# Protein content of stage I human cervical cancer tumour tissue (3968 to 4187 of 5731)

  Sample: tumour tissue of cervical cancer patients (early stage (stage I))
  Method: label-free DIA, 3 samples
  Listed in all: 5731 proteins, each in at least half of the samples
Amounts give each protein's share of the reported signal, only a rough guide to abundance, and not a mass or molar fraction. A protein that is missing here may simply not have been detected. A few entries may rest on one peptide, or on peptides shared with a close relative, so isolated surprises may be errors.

{"gene": "SDCBP", "protein name": "Syntenin-1", "share (ppm)": 17}
{"gene": "ASF1B", "protein name": "Histone chaperone ASF1B", "share (ppm)": 17}
{"gene": "IGHV2-5", "protein name": "Immunoglobulin heavy variable 2-5", "share (ppm)": 17}
{"gene": "TBC1D10B", "protein name": "TBC1 domain family member 10B", "share (ppm)": 17}
{"gene": "EXOSC6", "protein name": "Exosome complex component MTR3", "share (ppm)": 17}
{"gene": "ENSG00000103067", "protein name": "", "share (ppm)": 17}
{"gene": "ATXN3", "protein name": "Ataxin-3", "share (ppm)": 17}
{"gene": "FLYWCH2", "protein name": "FLYWCH family member 2", "share (ppm)": 17}
{"gene": "PCID2", "protein name": "PCI domain-containing protein 2", "share (ppm)": 17}
{"gene": "MRPL48", "protein name": "Large ribosomal subunit protein mL48", "share (ppm)": 17}
{"gene": "AARSD1", "protein name": "Alanyl-tRNA editing protein Aarsd1", "share (ppm)": 17}
{"gene": "DRAP1", "protein name": "Dr1-associated corepressor", "share (ppm)": 17}
{"gene": "ARAP1", "protein name": "Arf-GAP with Rho-GAP domain, ANK repeat and PH domain-containing protein 1", "share (ppm)": 17}
{"gene": "CASP7", "protein name": "Caspase-7", "share (ppm)": 17}
{"gene": "ZC3H14", "protein name": "Zinc finger CCCH domain-containing protein 14", "share (ppm)": 17}
{"gene": "TSC22D4", "protein name": "TSC22 domain family protein 4", "share (ppm)": 17}
{"gene": "MMP2", "protein name": "72 kDa type IV collagenase", "share (ppm)": 17}
{"gene": "NIP7", "protein name": "60S ribosome subunit biogenesis protein NIP7 homolog", "share (ppm)": 17}
{"gene": "COMMD3", "protein name": "COMM domain-containing protein 3", "share (ppm)": 17}
{"gene": "IDI1", "protein name": "Isopentenyl-diphosphate Delta-isomerase 1", "share (ppm)": 16}
{"gene": "ZNF503", "protein name": "Zinc finger protein 503", "share (ppm)": 16}
{"gene": "SPART", "protein name": "Spartin", "share (ppm)": 16}
{"gene": "NMNAT3", "protein name": "Nicotinamide/nicotinic acid mononucleotide adenylyltransferase 3", "share (ppm)": 16}
{"gene": "PTGS1", "protein name": "Prostaglandin G/H synthase 1", "share (ppm)": 16}
{"gene": "ERLEC1", "protein name": "Endoplasmic reticulum lectin 1", "share (ppm)": 16}
{"gene": "PALM2AKAP2", "protein name": "PALM2-AKAP2 fusion protein", "share (ppm)": 16}
{"gene": "ZFP36L1", "protein name": "mRNA decay activator protein ZFP36L1", "share (ppm)": 16}
{"gene": "PLSCR1", "protein name": "Phospholipid scramblase 1", "share (ppm)": 16}
{"gene": "LARP4B", "protein name": "La-related protein 4B", "share (ppm)": 16}
{"gene": "PGR", "protein name": "Progesterone receptor", "share (ppm)": 16}
{"gene": "IGKV3D-15", "protein name": "Immunoglobulin kappa variable 3D-15", "share (ppm)": 16}
{"gene": "UBAP2", "protein name": "Ubiquitin-associated protein 2", "share (ppm)": 16}
{"gene": "CDK9", "protein name": "Cyclin-dependent kinase 9", "share (ppm)": 16}
{"gene": "LIMD1", "protein name": "LIM domain-containing protein 1", "share (ppm)": 16}
{"gene": "MECR", "protein name": "Enoyl-[acyl-carrier-protein] reductase, mitochondrial", "share (ppm)": 16}
{"gene": "SLC35C1", "protein name": "GDP-fucose transporter 1", "share (ppm)": 16}
{"gene": "VPS25", "protein name": "Vacuolar protein-sorting-associated protein 25", "share (ppm)": 16}
{"gene": "EPS8L2", "protein name": "Epidermal growth factor receptor kinase substrate 8-like protein 2", "share (ppm)": 16}
{"gene": "EXOC3", "protein name": "Exocyst complex component 3", "share (ppm)": 16}
{"gene": "ETFDH", "protein name": "Electron transfer flavoprotein-ubiquinone oxidoreductase, mitochondrial", "share (ppm)": 16}
{"gene": "PRKG1", "protein name": "cGMP-dependent protein kinase 1", "share (ppm)": 16}
{"gene": "NCK2", "protein name": "Cytoplasmic protein NCK2", "share (ppm)": 16}
{"gene": "OAS1", "protein name": "2'-5'-oligoadenylate synthase 1", "share (ppm)": 16}
{"gene": "MRPS21", "protein name": "Small ribosomal subunit protein bS21m", "share (ppm)": 16}
{"gene": "PNKD", "protein name": "Probable thioesterase PNKD", "share (ppm)": 16}
{"gene": "ARNT", "protein name": "Aryl hydrocarbon receptor nuclear translocator", "share (ppm)": 16}
{"gene": "MRE11", "protein name": "Double-strand break repair protein MRE11", "share (ppm)": 16}
{"gene": "ENSG00000161960", "protein name": "", "share (ppm)": 16}
{"gene": "LRBA", "protein name": "Lipopolysaccharide-responsive and beige-like anchor protein", "share (ppm)": 16}
{"gene": "MAD2L1", "protein name": "Mitotic spindle assembly checkpoint protein MAD2A", "share (ppm)": 16}
{"gene": "EXOC8", "protein name": "Exocyst complex component 8", "share (ppm)": 16}
{"gene": "TPRKB", "protein name": "EKC/KEOPS complex subunit TPRKB", "share (ppm)": 16}
{"gene": "SYTL1", "protein name": "Synaptotagmin-like protein 1", "share (ppm)": 16}
{"gene": "HMG20A", "protein name": "High mobility group protein 20A", "share (ppm)": 16}
{"gene": "KIF13B", "protein name": "Kinesin-like protein KIF13B", "share (ppm)": 16}
{"gene": "CRYZL1", "protein name": "Quinone oxidoreductase-like protein 1", "share (ppm)": 16}
{"gene": "WASL", "protein name": "Actin nucleation-promoting factor WASL", "share (ppm)": 16}
{"gene": "ENSG00000164897", "protein name": "", "share (ppm)": 16}
{"gene": "NUP88", "protein name": "Nuclear pore complex protein Nup88", "share (ppm)": 16}
{"gene": "EPB42", "protein name": "Protein 4.2", "share (ppm)": 16}
{"gene": "CKAP2", "protein name": "Cytoskeleton-associated protein 2", "share (ppm)": 16}
{"gene": "FAP", "protein name": "Prolyl endopeptidase FAP", "share (ppm)": 16}
{"gene": "SETD3", "protein name": "Actin-histidine N-methyltransferase", "share (ppm)": 16}
{"gene": "RNASEH2C", "protein name": "Ribonuclease H2 subunit C", "share (ppm)": 16}
{"gene": "EMC6", "protein name": "ER membrane protein complex subunit 6", "share (ppm)": 16}
{"gene": "IRF2BPL", "protein name": "Probable E3 ubiquitin-protein ligase IRF2BPL", "share (ppm)": 16}
{"gene": "DPP9", "protein name": "Dipeptidyl peptidase 9", "share (ppm)": 16}
{"gene": "XPO5", "protein name": "Exportin-5", "share (ppm)": 16}
{"gene": "QTRT2", "protein name": "Queuine tRNA-ribosyltransferase accessory subunit 2", "share (ppm)": 16}
{"gene": "MRPS23", "protein name": "Small ribosomal subunit protein mS23", "share (ppm)": 16}
{"gene": "FNTB", "protein name": "Protein farnesyltransferase subunit beta", "share (ppm)": 16}
{"gene": "COQ5", "protein name": "2-methoxy-6-polyprenyl-1,4-benzoquinol methylase, mitochondrial", "share (ppm)": 16}
{"gene": "SBF2", "protein name": "Myotubularin-related protein 13", "share (ppm)": 16}
{"gene": "CHCHD6", "protein name": "MICOS complex subunit MIC25", "share (ppm)": 16}
{"gene": "IGFBP3", "protein name": "Insulin-like growth factor-binding protein 3", "share (ppm)": 16}
{"gene": "SCRIB", "protein name": "Protein scribble homolog", "share (ppm)": 16}
{"gene": "GALK2", "protein name": "N-acetylgalactosamine kinase", "share (ppm)": 16}
{"gene": "WASHC1", "protein name": "WASH complex subunit 1", "share (ppm)": 16}
{"gene": "PARVG", "protein name": "Gamma-parvin", "share (ppm)": 16}
{"gene": "RPRD2", "protein name": "Regulation of nuclear pre-mRNA domain-containing protein 2", "share (ppm)": 16}
{"gene": "PSME3IP1", "protein name": "PSME3-interacting protein", "share (ppm)": 16}
{"gene": "COL15A1", "protein name": "Collagen alpha-1(XV) chain", "share (ppm)": 16}
{"gene": "CKS1B", "protein name": "Cyclin-dependent kinases regulatory subunit 1", "share (ppm)": 16}
{"gene": "SYNGR1", "protein name": "Synaptogyrin-1", "share (ppm)": 16}
{"gene": "THOC6", "protein name": "THO complex subunit 6", "share (ppm)": 16}
{"gene": "NBAS", "protein name": "NBAS subunit of NRZ tethering complex", "share (ppm)": 16}
{"gene": "HABP2", "protein name": "Factor VII-activating protease", "share (ppm)": 16}
{"gene": "CCDC12", "protein name": "Coiled-coil domain-containing protein 12", "share (ppm)": 16}
{"gene": "STAG1", "protein name": "Cohesin subunit SA-1", "share (ppm)": 16}
{"gene": "SLAIN2", "protein name": "SLAIN motif-containing protein 2", "share (ppm)": 16}
{"gene": "BASP1", "protein name": "Brain acid soluble protein 1", "share (ppm)": 16}
{"gene": "GSKIP", "protein name": "GSK3B-interacting protein", "share (ppm)": 16}
{"gene": "LPCAT2", "protein name": "Lysophosphatidylcholine acyltransferase 2", "share (ppm)": 16}
{"gene": "REEP6", "protein name": "Receptor expression-enhancing protein 6", "share (ppm)": 16}
{"gene": "BOP1", "protein name": "Ribosome biogenesis protein BOP1", "share (ppm)": 16}
{"gene": "DCTN4", "protein name": "Dynactin subunit 4", "share (ppm)": 16}
{"gene": "CSNK1D", "protein name": "Casein kinase I isoform delta", "share (ppm)": 16}
{"gene": "POLD1", "protein name": "DNA polymerase delta catalytic subunit", "share (ppm)": 16}
{"gene": "AARS2", "protein name": "Alanine--tRNA ligase, mitochondrial", "share (ppm)": 16}
{"gene": "NFIC", "protein name": "Nuclear factor 1 C-type", "share (ppm)": 16}
{"gene": "TXNDC9", "protein name": "Thioredoxin domain-containing protein 9", "share (ppm)": 16}
{"gene": "DNAJC2", "protein name": "DnaJ homolog subfamily C member 2", "share (ppm)": 16}
{"gene": "TINAGL1", "protein name": "Tubulointerstitial nephritis antigen-like", "share (ppm)": 16}
{"gene": "CDKAL1", "protein name": "Threonylcarbamoyladenosine tRNA methylthiotransferase", "share (ppm)": 16}
{"gene": "IBA57", "protein name": "Iron-sulfur cluster assembly factor IBA57, mitochondrial", "share (ppm)": 16}
{"gene": "ATP6V0A1", "protein name": "V-type proton ATPase 116 kDa subunit a 1", "share (ppm)": 16}
{"gene": "IMPDH1", "protein name": "Inosine-5'-monophosphate dehydrogenase 1", "share (ppm)": 16}
{"gene": "SLC35B2", "protein name": "Adenosine 3'-phospho 5'-phosphosulfate transporter 1", "share (ppm)": 16}
{"gene": "MARK3", "protein name": "MAP/microtubule affinity-regulating kinase 3", "share (ppm)": 16}
{"gene": "LMAN2L", "protein name": "VIP36-like protein", "share (ppm)": 16}
{"gene": "PROM2", "protein name": "Prominin-2", "share (ppm)": 16}
{"gene": "S100A7", "protein name": "Protein S100-A7", "share (ppm)": 16}
{"gene": "THSD4", "protein name": "Thrombospondin type-1 domain-containing protein 4", "share (ppm)": 16}
{"gene": "STK10", "protein name": "Serine/threonine-protein kinase 10", "share (ppm)": 16}
{"gene": "MCU", "protein name": "Calcium uniporter protein, mitochondrial", "share (ppm)": 16}
{"gene": "HGH1", "protein name": "Protein HGH1 homolog", "share (ppm)": 16}
{"gene": "TRIM14", "protein name": "Tripartite motif-containing protein 14", "share (ppm)": 16}
{"gene": "TMA16", "protein name": "Translation machinery-associated protein 16", "share (ppm)": 16}
{"gene": "IGBP1", "protein name": "Immunoglobulin-binding protein 1", "share (ppm)": 16}
{"gene": "KCT2", "protein name": "Keratinocyte-associated transmembrane protein 2", "share (ppm)": 16}
{"gene": "GGACT", "protein name": "Gamma-glutamylaminecyclotransferase", "share (ppm)": 16}
{"gene": "DNAJC1", "protein name": "DnaJ homolog subfamily C member 1", "share (ppm)": 16}
{"gene": "NDUFAF4", "protein name": "NADH dehydrogenase [ubiquinone] 1 alpha subcomplex assembly factor 4", "share (ppm)": 16}
{"gene": "CYRIA", "protein name": "CYFIP-related Rac1 interactor A", "share (ppm)": 16}
{"gene": "GTF3C1", "protein name": "General transcription factor 3C polypeptide 1", "share (ppm)": 16}
{"gene": "POLR2D", "protein name": "DNA-directed RNA polymerase II subunit RPB4", "share (ppm)": 16}
{"gene": "NUP58", "protein name": "Nucleoporin p58/p45", "share (ppm)": 16}
{"gene": "RARRES2", "protein name": "Retinoic acid receptor responder protein 2", "share (ppm)": 16}
{"gene": "WDR75", "protein name": "WD repeat-containing protein 75", "share (ppm)": 16}
{"gene": "MCCC2", "protein name": "Methylcrotonoyl-CoA carboxylase beta chain, mitochondrial", "share (ppm)": 16}
{"gene": "AKAP1", "protein name": "A-kinase anchor protein 1, mitochondrial", "share (ppm)": 16}
{"gene": "ARL8B", "protein name": "ADP-ribosylation factor-like protein 8B", "share (ppm)": 16}
{"gene": "MOV10", "protein name": "Helicase MOV-10", "share (ppm)": 16}
{"gene": "AGA", "protein name": "N(4)-(beta-N-acetylglucosaminyl)-L-asparaginase", "share (ppm)": 16}
{"gene": "SMARCB1", "protein name": "SWI/SNF-related matrix-associated actin-dependent regulator of chromatin subfamily B member 1", "share (ppm)": 16}
{"gene": "TAF8", "protein name": "Transcription initiation factor TFIID subunit 8", "share (ppm)": 16}
{"gene": "PLA2G4A", "protein name": "Cytosolic phospholipase A2", "share (ppm)": 16}
{"gene": "SESTD1", "protein name": "SEC14 domain and spectrin repeat-containing protein 1", "share (ppm)": 16}
{"gene": "MOCS2", "protein name": "Molybdopterin synthase sulfur carrier subunit", "share (ppm)": 16}
{"gene": "CLIC6", "protein name": "Chloride intracellular channel protein 6", "share (ppm)": 16}
{"gene": "CRBN", "protein name": "Protein cereblon", "share (ppm)": 16}
{"gene": "PRTFDC1", "protein name": "Phosphoribosyltransferase domain-containing protein 1", "share (ppm)": 15}
{"gene": "NEXN", "protein name": "Nexilin", "share (ppm)": 15}
{"gene": "LGALS8", "protein name": "Galectin-8", "share (ppm)": 15}
{"gene": "SNX18", "protein name": "Sorting nexin-18", "share (ppm)": 15}
{"gene": "ATAD1", "protein name": "Outer mitochondrial transmembrane helix translocase", "share (ppm)": 15}
{"gene": "DYRK1A", "protein name": "Dual specificity tyrosine-phosphorylation-regulated kinase 1A", "share (ppm)": 15}
{"gene": "PUDP", "protein name": "Pseudouridine-5'-phosphatase", "share (ppm)": 15}
{"gene": "CARS2", "protein name": "Probable cysteine--tRNA ligase, mitochondrial", "share (ppm)": 15}
{"gene": "NAB2", "protein name": "NGFI-A-binding protein 2", "share (ppm)": 15}
{"gene": "ENSG00000248672", "protein name": "", "share (ppm)": 15}
{"gene": "PCDH1", "protein name": "Protocadherin-1", "share (ppm)": 15}
{"gene": "LCP2", "protein name": "Lymphocyte cytosolic protein 2", "share (ppm)": 15}
{"gene": "COL17A1", "protein name": "Collagen alpha-1(XVII) chain", "share (ppm)": 15}
{"gene": "NOP16", "protein name": "Nucleolar protein 16", "share (ppm)": 15}
{"gene": "USP8", "protein name": "Ubiquitin carboxyl-terminal hydrolase 8", "share (ppm)": 15}
{"gene": "SMC4", "protein name": "Structural maintenance of chromosomes protein 4", "share (ppm)": 15}
{"gene": "ENSG00000258644", "protein name": "", "share (ppm)": 15}
{"gene": "RCOR1", "protein name": "REST corepressor 1", "share (ppm)": 15}
{"gene": "PHKA1", "protein name": "Phosphorylase b kinase regulatory subunit alpha, skeletal muscle isoform", "share (ppm)": 15}
{"gene": "CDK2", "protein name": "Cyclin-dependent kinase 2", "share (ppm)": 15}
{"gene": "UBE2G2", "protein name": "Ubiquitin-conjugating enzyme E2 G2", "share (ppm)": 15}
{"gene": "CYTH2", "protein name": "Cytohesin-2", "share (ppm)": 15}
{"gene": "IDE", "protein name": "Insulin-degrading enzyme", "share (ppm)": 15}
{"gene": "LIPA", "protein name": "Lysosomal acid lipase/cholesteryl ester hydrolase", "share (ppm)": 15}
{"gene": "IMPACT", "protein name": "Protein IMPACT", "share (ppm)": 15}
{"gene": "MRPS7", "protein name": "Small ribosomal subunit protein uS7m", "share (ppm)": 15}
{"gene": "JMJD7", "protein name": "Bifunctional peptidase and (3S)-lysyl hydroxylase JMJD7", "share (ppm)": 15}
{"gene": "POLD3", "protein name": "DNA polymerase delta subunit 3", "share (ppm)": 15}
{"gene": "ALOX15", "protein name": "Polyunsaturated fatty acid lipoxygenase ALOX15", "share (ppm)": 15}
{"gene": "RBCK1", "protein name": "RanBP-type and C3HC4-type zinc finger-containing protein 1", "share (ppm)": 15}
{"gene": "KLC4", "protein name": "Kinesin light chain 4", "share (ppm)": 15}
{"gene": "TSPAN14", "protein name": "Tetraspanin-14", "share (ppm)": 15}
{"gene": "SOX2", "protein name": "Transcription factor SOX-2", "share (ppm)": 15}
{"gene": "NELFB", "protein name": "Negative elongation factor B", "share (ppm)": 15}
{"gene": "SOAT1", "protein name": "Sterol O-acyltransferase 1", "share (ppm)": 15}
{"gene": "NOL3", "protein name": "Nucleolar protein 3", "share (ppm)": 15}
{"gene": "ENSG00000103051", "protein name": "", "share (ppm)": 15}
{"gene": "CUL5", "protein name": "Cullin-5", "share (ppm)": 15}
{"gene": "BRD4", "protein name": "Bromodomain-containing protein 4", "share (ppm)": 15}
{"gene": "GOLGA4", "protein name": "Golgin subfamily A member 4", "share (ppm)": 15}
{"gene": "ABCF2", "protein name": "ATP-binding cassette sub-family F member 2", "share (ppm)": 15}
{"gene": "CXorf38", "protein name": "Uncharacterized protein CXorf38", "share (ppm)": 15}
{"gene": "SMAP1", "protein name": "Stromal membrane-associated protein 1", "share (ppm)": 15}
{"gene": "MRPS34", "protein name": "Small ribosomal subunit protein mS34", "share (ppm)": 15}
{"gene": "AKT1S1", "protein name": "Proline-rich AKT1 substrate 1", "share (ppm)": 15}
{"gene": "ZDHHC5", "protein name": "Palmitoyltransferase ZDHHC5", "share (ppm)": 15}
{"gene": "JUND", "protein name": "Transcription factor JunD", "share (ppm)": 15}
{"gene": "SLC16A3", "protein name": "Monocarboxylate transporter 4", "share (ppm)": 15}
{"gene": "ENG", "protein name": "Endoglin", "share (ppm)": 15}
{"gene": "RBM27", "protein name": "RNA-binding protein 27", "share (ppm)": 15}
{"gene": "CAMK1", "protein name": "Calcium/calmodulin-dependent protein kinase type 1", "share (ppm)": 15}
{"gene": "RIMOC1", "protein name": "RAB7A-interacting MON1-CCZ1 complex subunit 1", "share (ppm)": 15}
{"gene": "CNOT7", "protein name": "CCR4-NOT transcription complex subunit 7", "share (ppm)": 15}
{"gene": "CANT1", "protein name": "Soluble calcium-activated nucleotidase 1", "share (ppm)": 15}
{"gene": "BLOC1S1", "protein name": "Biogenesis of lysosome-related organelles complex 1 subunit 1", "share (ppm)": 15}
{"gene": "UQCR11", "protein name": "Cytochrome b-c1 complex subunit 10", "share (ppm)": 15}
{"gene": "NOL9", "protein name": "Polynucleotide 5'-hydroxyl-kinase NOL9", "share (ppm)": 15}
{"gene": "LSM12", "protein name": "Protein LSM12", "share (ppm)": 15}
{"gene": "NUP37", "protein name": "Nucleoporin Nup37", "share (ppm)": 15}
{"gene": "FCGR3B/FCGR3A", "protein name": "Low affinity immunoglobulin gamma Fc region receptor III-B", "share (ppm)": 15}
{"gene": "ITPRIP", "protein name": "Inositol 1,4,5-trisphosphate receptor-interacting protein", "share (ppm)": 15}
{"gene": "ENSG00000130811", "protein name": "", "share (ppm)": 15}
{"gene": "AASDHPPT", "protein name": "L-aminoadipate-semialdehyde dehydrogenase-phosphopantetheinyl transferase", "share (ppm)": 15}
{"gene": "CBL", "protein name": "E3 ubiquitin-protein ligase CBL", "share (ppm)": 15}
{"gene": "ELP2", "protein name": "Elongator complex protein 2", "share (ppm)": 15}
{"gene": "CAMP", "protein name": "Cathelicidin antimicrobial peptide", "share (ppm)": 15}
{"gene": "LRCH4", "protein name": "Leucine-rich repeat and calponin homology domain-containing protein 4", "share (ppm)": 15}
{"gene": "MX2", "protein name": "Interferon-induced GTP-binding protein Mx2", "share (ppm)": 15}
{"gene": "MICOS10", "protein name": "MICOS complex subunit MIC10", "share (ppm)": 15}
{"gene": "WDR45B", "protein name": "WD repeat domain phosphoinositide-interacting protein 3", "share (ppm)": 15}
{"gene": "KNTC1", "protein name": "Kinetochore-associated protein 1", "share (ppm)": 15}
{"gene": "FAM91A1", "protein name": "Protein FAM91A1", "share (ppm)": 15}
{"gene": "SHPK", "protein name": "Sedoheptulokinase", "share (ppm)": 15}
{"gene": "MATN2", "protein name": "Matrilin-2", "share (ppm)": 15}
{"gene": "FYCO1", "protein name": "FYVE and coiled-coil domain-containing protein 1", "share (ppm)": 15}
{"gene": "ASF1A", "protein name": "Histone chaperone ASF1A", "share (ppm)": 15}
{"gene": "VPS26B", "protein name": "Vacuolar protein sorting-associated protein 26B", "share (ppm)": 15}
{"gene": "GSDMB", "protein name": "Gasdermin-B", "share (ppm)": 15}
{"gene": "LPCAT1", "protein name": "Lysophosphatidylcholine acyltransferase 1", "share (ppm)": 15}